## CCAR1 – Cell division cycle and apoptosis regulator 1 in Sus scrofa

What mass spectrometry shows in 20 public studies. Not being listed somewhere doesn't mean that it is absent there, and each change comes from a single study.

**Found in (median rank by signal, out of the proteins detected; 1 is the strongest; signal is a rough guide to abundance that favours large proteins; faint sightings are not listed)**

endometrium [#350 of 5100 (1 study)]
pituitary gland [#1100 of 6400 (1 study)]
pancreatic ductal organoids [#1500 of 8300 (1 study)]
airway leukocytes [#1000 of 2400 (1 study)]
peripheral blood mononuclear cells [#1100 of 2800 (1 study)]
pancreas [#1700 of 6500 (2 studies, 1600 to 1800)]
granulosa cells [#1400 of 3700 (2 studies, 1000 to 1700)]
longissimus dorsi muscle [#1700 of 5100 (1 study)]
kidney [#1400 of 3300 (1 study)]
liver [#2000 of 5600 (1 study)]
anterior pituitary cells [#2200 of 6400 (1 study)]
lung lower lobe [#1600 of 3200 (1 study)]
lung upper lobe [#1600 of 2900 (1 study)]
lung [#1900 of 4200 (2 studies, 1300 to 2500)]
IPEC-J2 cells [#1300 of 2000 (1 study)]
cecum [#2000 of 3500 (1 study)]
proximal colon [#2000 of 3500 (1 study)]
jejunum [#2100 of 3500 (1 study)]
lung [#2400 of 4600 (1 study)]
skeletal muscle [#2100 of 3000 (1 study)]
cerebral cortex [#3100 of 4600 (1 study)]

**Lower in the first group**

longissimus dorsi muscle of large-body Lijiang pigs; 6 months vs 0 months old, large-body Lijiang pigs: 1.6x (n=3)